Homo sapiens SYNJ2BP, Synaptojanin-2-binding protein (entries 1 to 211 of 633)

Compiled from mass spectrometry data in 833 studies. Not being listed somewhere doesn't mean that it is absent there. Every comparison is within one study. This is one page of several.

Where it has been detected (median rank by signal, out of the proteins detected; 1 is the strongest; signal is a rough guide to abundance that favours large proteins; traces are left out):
- jejunal enterocytes	rank 340 of 6200 (1 study)
- 2-cell embryo	rank 420 of 6100 (1 study)
- EGI-1 cells	rank 420 of 5800 (1 study)
- germinal vesicle oocytes	rank 490 of 6000 (1 study)
- sperm	rank 460 of 3300 (8 studies, middle half 290 to 650)
- jejunal mucosa	rank 640 of 6400 (1 study)
- bile duct	rank 590 of 4600 (1 study)
- jejunal enteroids	rank 780 of 6700 (1 study)
- IMR-90 cells	rank 840 of 7500 (1 study)
- PEO1 cells	rank 780 of 6300 (1 study)
- OVCAR-3 cells	rank 1000 of 8700 (2 studies, 750 to 1300)
- endothelial colony forming cells	rank 1100 of 8300 (1 study)
- A431 cells	rank 970 of 6200 (4 studies, 610 to 1100)
- SK-MEL-147 cells	rank 1100 of 8000 (1 study)
- stem cell-derived islets	rank 920 of 4700 (1 study)
- OECM-1 cells	rank 1200 of 6700 (1 study)
- cardiac organoids	rank 1100 of 5200 (2 studies, 670 to 1500)
- subcutaneous adipose tissue	rank 1100 of 4800 (2 studies, 620 to 1500)
- AGS cells	rank 1100 of 5300 (3 studies, 1000 to 1900)
- OV231 cells	rank 1300 of 7200 (1 study)
- MAST109 cells	rank 1500 of 8700 (1 study)
- telencephalic organoids	rank 1200 of 5900 (1 study)
- intestinal organoid monolayers (Homo sapiens with microbial community)	rank 1300 of 6300 (1 study)
- induced hepatocytes	rank 1200 of 5900 (1 study)
- BLM cells	rank 1400 of 7700 (1 study)
- pericytes (Homo sapiens with Severe acute respiratory syndrome coronavirus 2)	rank 1300 of 6500 (1 study)
- PC-3 cells	rank 1300 of 6600 (8 studies, middle half 1200 to 1700)
- MDA-MB-415 cells	rank 1100 of 4000 (1 study)
- KCNR cells	rank 1600 of 8700 (1 study)
- Mast97 cells	rank 1600 of 8700 (1 study)
- primary hepatocytes	rank 1200 of 4900 (3 studies, 1000 to 2000)
- rectal cancer	rank 1100 of 4000 (1 study)
- H1975 cells	rank 960 of 3000 (1 study)
- exocrine pancreas	rank 1400 of 5800 (2 studies, 920 to 1800)
- hepatic stellate cells	rank 1400 of 6400 (1 study)
- pancreatic neuroendocrine neoplasm	rank 1500 of 7000 (1 study)
- NCI-H1975 cells	rank 1300 of 5500 (2 studies, 860 to 1800)
- pericytes (Homo sapiens with Human immunodeficiency virus 1 with Severe acute respiratory syndrome coronavirus 2)	rank 1500 of 6500 (1 study)
- mobilized peripheral blood CD34+ cells	rank 1700 of 8300 (1 study)
- astrocytes (Homo sapiens with Human immunodeficiency virus 1 with Severe acute respiratory syndrome coronavirus 2)	rank 1400 of 5600 (1 study)
- blastocyst	rank 1400 of 5800 (1 study)
- liver sinusoidal endothelial cells	rank 1600 of 6800 (1 study)
- iPSC-derived endothelial cells	rank 1600 of 6700 (1 study)
- lung adenocarcinoma cells	rank 1600 of 7100 (2 studies)
- patient-derived tumoroids	rank 1600 of 6600 (1 study)
- amniotic fluid cells	rank 1000 of 2700 (1 study)
- EBC-1 cells	rank 1400 of 5000 (2 studies, 640 to 2100)
- SNU-C5 cells (Homo sapiens with Escherichia coli)	rank 1800 of 9100 (1 study)
- SNU-C5 cells	rank 1700 of 8000 (1 study)
- prostate cancer cells	rank 1600 of 7100 (3 studies, 1300 to 2800)
- left ventricle myocardium	rank 1000 of 2700 (2 studies, 760 to 1300)
- interventricular septum	rank 1400 of 5400 (1 study)
- PNT1A cells	rank 1400 of 5300 (1 study)
- pancreatic stellate cells	rank 1300 of 4200 (1 study)
- soleus muscle	rank 1500 of 5800 (1 study)
- neural stem cells	rank 1800 of 8400 (2 studies, 1700 to 2000)
- DAOY cells	rank 1600 of 5900 (2 studies, 1500 to 1600)
- skeletal muscle fibers	rank 970 of 2300 (6 studies, 660 to 1400)
- thoracic aorta	rank 1700 of 6800 (1 study)
- astrocytes (Homo sapiens with Severe acute respiratory syndrome coronavirus 2)	rank 1500 of 5600 (1 study)
- HGEK-16 gingival keratinocytes	rank 1100 of 3100 (1 study)
- iPSC-derived midbrain dopaminergic neurons	rank 1700 of 6800 (2 studies, 1200 to 2100)
- hepatocyte-like cells	rank 1200 of 3300 (1 study)
- ChiPS4 cells	rank 1300 of 3900 (1 study)
- hepatocytes	rank 1200 of 3400 (6 studies, 700 to 1400)
- colon goblet cells	rank 1700 of 6800 (1 study)
- BeWo b30 cells	rank 1300 of 4000 (1 study)
- HGEK-16 gingival keratinocytes (Homo sapiens with Aggregatibacter aphrophilus with Aggregatibacter actinomycetemcomitans)	rank 1200 of 3300 (1 study)
- A549 cells (Homo sapiens with Influenza A virus)	rank 1900 of 8600 (3 studies, 1800 to 3200)
- BT-20 cells	rank 1300 of 4000 (1 study)
- type 2 skeletal muscle fibers	rank 920 of 1900 (1 study)
- OMM2.5 cells	rank 1200 of 3400 (1 study)
- hepatic progenitor cells	rank 1200 of 3400 (1 study)
- articular chondrocytes	rank 1800 of 7200 (1 study)
- Huh7 cells (Homo sapiens with MERS coronavirus)	rank 1800 of 6900 (1 study)
- liver spheroids	rank 1700 of 5900 (1 study)
- HGEK-16 gingival keratinocytes (Homo sapiens with Aggregatibacter aphrophilus)	rank 1200 of 3300 (1 study)
- U-87 MG cells	rank 1900 of 7900 (2 studies, 1800 to 2000)
- synovial membrane	rank 1800 of 7000 (1 study)
- SW480 cells	rank 1900 of 7900 (5 studies, 1400 to 3200)
- HGEK-16 gingival keratinocytes (Homo sapiens with Aggregatibacter actinomycetemcomitans)	rank 1300 of 3300 (1 study)
- KYSE-270 cells	rank 2000 of 8300 (1 study)
- SH-SY5Y cells	rank 1900 of 7500 (12 studies, middle half 1700 to 2500)
- OMM2.3 cells	rank 1300 of 3300 (1 study)
- 143B cells	rank 1500 of 4500 (1 study)
- skeletal muscle	rank 1200 of 3000 (9 studies, middle half 1000 to 1500)
- pancreas	rank 1800 of 6200 (3 studies, 490 to 3000)
- HCC1937 cells	rank 1400 of 4100 (1 study)
- microglia	rank 1900 of 7200 (1 study)
- duodenum	rank 870 of 1500 (1 study)
- teratoma	rank 1300 of 3400 (1 study)
- kidney	rank 1400 of 3600 (6 studies, 750 to 2000)
- heart left ventricle	rank 1500 of 4300 (4 studies, 960 to 1800)
- SK-MEL-2 cells	rank 1900 of 6600 (1 study)
- LNCaP cells	rank 1800 of 6100 (6 studies, 1400 to 3600)
- type 1 skeletal muscle fibers	rank 1000 of 1900 (1 study)
- liver metastasis	rank 1900 of 7000 (1 study)
- pericytes	rank 1900 of 6500 (1 study)
- semen	rank 980 of 1800 (1 study)
- craniopharyngioma	rank 1400 of 3600 (1 study)
- gastric cancer cell lines	rank 2000 of 7500 (1 study)
- RPTEC/TERT1 cells	rank 1500 of 4000 (1 study)
- HCT-15 cells	rank 1800 of 5900 (2 studies, 1700 to 1900)
- Capan-2 cells	rank 1700 of 4900 (1 study)
- iPSC-derived cardiomyocytes	rank 1300 of 3200 (4 studies, 1100 to 4300)
- trigeminal ganglion	rank 1100 of 2300 (1 study)
- colorectal cancer organoids	rank 1600 of 4600 (4 studies, 790 to 2300)
- astrocytes	rank 1700 of 4800 (2 studies, 1600 to 1700)
- monocyte-derived macrophages	rank 1800 of 5700 (7 studies, 1200 to 3500)
- epithelial cells	rank 1300 of 2900 (1 study)
- SW1463 cells	rank 2200 of 8600 (1 study)
- T47D cells	rank 1600 of 4700 (6 studies, 800 to 2600)
- bladder cancer cell lines	rank 1700 of 4900 (1 study)
- liver	rank 1700 of 4700 (19 studies, middle half 1300 to 2000)
- LS174T cells	rank 1900 of 6000 (1 study)
- RH36 cells	rank 1600 of 4300 (1 study)
- pancreatic duct-like organoids	rank 1700 of 5200 (2 studies, 1100 to 2300)
- pancreatic islets	rank 1700 of 4700 (3 studies, 1500 to 1800)
- HT-1080 cells	rank 1700 of 4600 (4 studies, 1300 to 2000)
- Calu-3 cells	rank 2100 of 7400 (1 study)
- LX-2 cells	rank 2100 of 7300 (2 studies, 1300 to 2900)
- Merkel cell carcinoma xenograft tumor (Homo sapiens with Mus musculus)	rank 2500 of 11000 (1 study)
- muscle-tendon tissue	rank 1400 of 3000 (1 study)
- kidney endothelial cells	rank 2300 of 8500 (1 study)
- HPNE cells	rank 1800 of 4900 (1 study)
- left ventricle	rank 1900 of 5600 (4 studies, 110 to 3300)
- skin organoid epidermis	rank 2100 of 7100 (1 study)
- BEAS-2B cells	rank 1300 of 2500 (1 study)
- aortic endothelial cells	rank 2300 of 8600 (1 study)
- skin fibroblasts	rank 1700 of 4500 (4 studies, 830 to 2600)
- U2OS cells	rank 1900 of 5400 (17 studies, middle half 1400 to 2800)
- pluripotent stem cells	rank 1900 of 5600 (1 study)
- H1299 cells	rank 2200 of 7300 (3 studies, 1900 to 3300)
- SU.86.86 cells	rank 2300 of 7900 (1 study)
- RD cells	rank 2200 of 7700 (2 studies, 2200 to 2300)
- lentoid bodies	rank 2400 of 8700 (1 study)
- alveolar type 2 epithelial cells	rank 1300 of 2600 (1 study)
- heart	rank 1400 of 2800 (5 studies, 510 to 2500)
- NCI-H2030 cells	rank 1900 of 5600 (2 studies, 1600 to 2300)
- hepatocyte spheroids	rank 1500 of 3100 (2 studies, 1300 to 1600)
- cartilage chondrocytes	rank 1400 of 3100 (1 study)
- KGN cells	rank 1700 of 4200 (2 studies)
- ACH-3P cells	rank 1300 of 2600 (1 study)
- liver endothelial cells	rank 2400 of 8400 (1 study)
- JHOC-5 cells	rank 2200 of 6900 (2 studies, 1800 to 2500)
- cardiac endothelial cells	rank 2400 of 8400 (1 study)
- CHLA-266 cells	rank 1400 of 2700 (1 study)
- Calu-3 cells (Homo sapiens with Severe acute respiratory syndrome coronavirus 2)	rank 2300 of 7400 (3 studies, 2100 to 4600)
- HepaRG cells	rank 1200 of 2200 (3 studies, 820 to 1300)
- brain endothelial cells	rank 2400 of 8500 (1 study)
- MCF7 and T47D cells	rank 2300 of 7400 (1 study)
- WM239A cells	rank 2300 of 7200 (1 study)
- UM-UC-3 cells	rank 1700 of 4100 (2 studies, 1500 to 2000)
- leukemic stem/progenitor cells	rank 2400 of 7800 (1 study)
- myotubes	rank 1900 of 4800 (1 study)
- Caco-2 cells	rank 1900 of 5200 (5 studies, 820 to 3000)
- NCH82 cells	rank 1400 of 2600 (1 study)
- HUVEC	rank 2200 of 6500 (5 studies, 1600 to 2600)
- lung endothelial cells	rank 2500 of 8500 (1 study)
- stem cell-derived cardiomyocyte aggregates	rank 1700 of 4000 (1 study)
- BT-474 cells	rank 2400 of 7700 (2 studies, 2000 to 2800)
- right ventricle myocardium	rank 1400 of 2600 (1 study)
- breast cell lines	rank 1300 of 2300 (1 study)
- LPS141 cells	rank 2200 of 6600 (1 study)
- EA.hy926 cells	rank 2400 of 7900 (2 studies, 1300 to 3600)
- ERα-CALUX cells	rank 1900 of 4700 (1 study)
- oocytes	rank 1200 of 1900 (1 study)
- kidney organoids	rank 1700 of 3800 (2 studies, 1500 to 1900)
- Huh7 cells	rank 2300 of 7300 (10 studies, middle half 2000 to 2800)
- RPE1 cells	rank 2000 of 5100 (2 studies, 1900 to 2000)
- SW620 cells	rank 2400 of 7200 (2 studies, 2300 to 2400)
- blood outgrowth endothelial cells	rank 2500 of 8300 (1 study)
- BPH1 cells	rank 1100 of 1600 (1 study)
- Huh7 cells (Homo sapiens with SARS coronavirus)	rank 2200 of 6500 (1 study)
- NIH:OVCAR-3 cells	rank 2000 of 4900 (1 study)
- intestine	rank 1300 of 2200 (1 study)
- pancreatic tumor epithelium	rank 1600 of 3200 (1 study)
- neural progenitor cells	rank 2400 of 7300 (3 studies, 2300 to 3700)
- DU145 cells	rank 2200 of 6200 (2 studies, 1700 to 2800)
- iPSC-derived neuronal cells	rank 2500 of 7600 (1 study)
- H4 neuroglioma cells	rank 1700 of 3500 (1 study)
- H460 cells	rank 1500 of 3000 (1 study)
- iPSC-derived macrophages	rank 2100 of 5300 (3 studies, 1800 to 3100)
- prostate tumor orthograft (Homo sapiens with Mus musculus)	rank 1500 of 2700 (1 study)
- peripheral blood mononuclear cells	rank 2200 of 6300 (3 studies, 1600 to 3800)
- induced pluripotent stem cells	rank 2500 of 7800 (11 studies, middle half 2000 to 2700)
- DLD-1 cells	rank 1900 of 4600 (5 studies, 1200 to 3200)
- kidney cortex	rank 1900 of 4600 (2 studies, 1900 to 2000)
- VCaP cells	rank 2300 of 6300 (2 studies, 1800 to 2700)
- HFF-1 cells (Homo sapiens with Human betaherpesvirus 5)	rank 2000 of 5100 (1 study)
- Huh1 cells	rank 2200 of 5900 (2 studies, 2000 to 2400)
- HSMM-C3 cells	rank 1800 of 4100 (1 study)
- temporal cortex	rank 1900 of 4300 (1 study)
- MCF-7 cells	rank 2000 of 4600 (25 studies, middle half 1600 to 2400)
- CA1 region of hippocampus	rank 2100 of 5300 (1 study)
- H1944 cells	rank 1500 of 2700 (1 study)
- TT cells	rank 2600 of 8100 (1 study)
- thyroid	rank 1400 of 2200 (1 study)
- nasal epithelium ALI culture (Homo sapiens with Severe acute respiratory syndrome coronavirus 2)	rank 1900 of 4300 (1 study)
- substantia nigra	rank 2100 of 5000 (2 studies, 1900 to 2200)
- A549-ACE2 cells (Homo sapiens with Severe acute respiratory syndrome-related coronavirus)	rank 2200 of 5700 (1 study)
- adrenal gland	rank 2400 of 6900 (2 studies, 1600 to 3300)
- MCF7-TR cells	rank 1600 of 3100 (1 study)
- nasal epithelium ALI culture	rank 1900 of 4300 (1 study)
- Huh7 cells (Homo sapiens with Severe acute respiratory syndrome coronavirus 2)	rank 2600 of 7600 (1 study)
- dermal microvascular endothelial cells	rank 2400 of 6700 (2 studies, 1900 to 3000)
- urinary bladder	rank 2000 of 4600 (1 study)
- D283 Med cells	rank 2900 of 9600 (1 study)
- temporal lobe	rank 1800 of 3800 (1 study)
- A549-ACE2 cells (Homo sapiens with Severe acute respiratory syndrome coronavirus 2)	rank 2200 of 5400 (2 studies)
- Hep3B2.1-7 cells	rank 2400 of 6600 (1 study)